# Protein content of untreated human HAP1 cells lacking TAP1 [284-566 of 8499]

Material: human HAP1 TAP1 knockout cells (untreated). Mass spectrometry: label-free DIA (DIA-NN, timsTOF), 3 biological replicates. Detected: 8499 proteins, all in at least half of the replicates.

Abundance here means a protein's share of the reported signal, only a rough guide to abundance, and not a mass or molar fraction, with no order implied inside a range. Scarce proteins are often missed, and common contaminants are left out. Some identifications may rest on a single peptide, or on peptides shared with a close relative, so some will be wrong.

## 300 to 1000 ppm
AARS1
ACAT1
ACIN1
ACLY
ACO2
ACP1
ACTG2
ACTN4
ACTR3
ADH5
ADRM1
AHNAK
AHSA1
AIFM1
AK2
ALDH18A1
ALYREF
ANP32A
ANP32B
ANXA6
API5
ARCN1
ATAD3B
ATIC
ATP1A1
ATP2A2
ATP5F1C
ATP5F1D
ATP5PD
BANF1
BCLAF1
BUB3
C1QBP
CACYBP
CAD
CAND1
CAPZB
CDC37
CELF1
CHCHD2
CKAP4
CLIC1
CLTA
CLTC
CMPK1
CNN3
COPB2
COX4I1
DARS1
DAZAP1
DDB1
DDOST
DDX1
DDX17
DDX6
DEK
DIAPH1
DLD
DNAJA2
DPYSL2
DYNC1H1
EEF1B2
EFTUD2
EIF1AX
EIF2S2
EIF2S3
EIF3A
EIF3B
EIF3D
EIF3E
EIF3F
EIF3G
EIF3I
EIF4A3
EIF4E
EIF4H
ELAVL1
EMD
EPRS1
ERH
ETF1
ETFA
EWSR1
EZR
FARSA
FBL
FH
FKBP3
FSCN1
FUBP1
FXR1
G3BP1
G6PD
GANAB
GART
GFM1
GNAI2
GNB1
GOT2
GTF2I
H3C1/H3-3A/H3C15
HADHB
HDLBP
HMGB2
HMGCS1
HNRNPA0
HNRNPAB
HNRNPF
HNRNPR
HNRNPUL2
HPRT1
HSPA4
IARS1
IDH3A
IPO5
IPO7
JPT1
KARS1
KHDRBS1
KPNB1
KRT8
LAMP2
LAP3
LARS1
LBR
LMAN1
LMNA
LMNB2
LRRC59
LSM3
LYPLA1
MAP1LC3B2/MAP1LC3B
MAP4
MARCKS
MARCKSL1
MARS1
MAT2A
MCM4
MCM5
MCM6
MCM7
MDH1
MSI2
MTA2
MTDH
MTHFD2
MYBBP1A
MYL12B/MYL12A
NAP1L1
NAT10
NDUFAB1
NPEPPS
NQO1
NSUN2
OAT
OLA1
P4HB
PABPC4
PAFAH1B3
PBK
PDHA1
PFAS
PFDN2
PFKP
PGD
PLS3
POLD1
POTEI
PPA2
PPIF
PPP2R1A
PRKCSH
PRMT5
PRPF8
PRPS1
PSMA1
PSMA5
PSMA6
PSMA7
PSMB1
PSMB4
PSMB6
PSMC1
PSMC2
PSMC3
PSMC5
PSMD1
PSMD4
PSMD8
PTBP2
PUF60
QARS1
RAB1B
RAB5C
RAC1
RAD23B
RANBP1
RBM14
RBM39
RCC1
ROCK2
RPL11
RPL13A
RPL21
RPL22
RPL23
RPL32
RPL36AL
RPL37A
RPL38
RPL39/RPL39P5
RPL9
RPS15
RPS17
RTCB
RUVBL2
SAP18
SARS1
SDHA
SDHB
SERBP1
SET
SF1
SF3B2
SF3B3
SLC1A5
SLC25A5
SLC3A2
SMARCA5
SND1
SNRNP200
SNRPA1
SNRPD1
SNRPD3
SRM
SRP9
SRRM2
SRSF11
SRSF6
SRSF9
SSBP1
STOML2
STRAP
SUB1
SUMO2
SUPT16H
TALDO1
TARS1
THRAP3
TIAL1
TMEM33
TMPO
TMSB4X
TMX1
TNPO1
TOMM40
TOP1
TPM3
TPT1
TRA2B
TRMT112
TXN
TXNDC17
TXNDC5
TXNL1
TYMS
U2AF1
U2AF2
U2SURP
UBA1
UBE2V2
USP5
VARS1
VDAC3
VMA21
VPS4B
WDR77
XPO1
XRN2
YARS1
YWHAB
YWHAG
ZNF324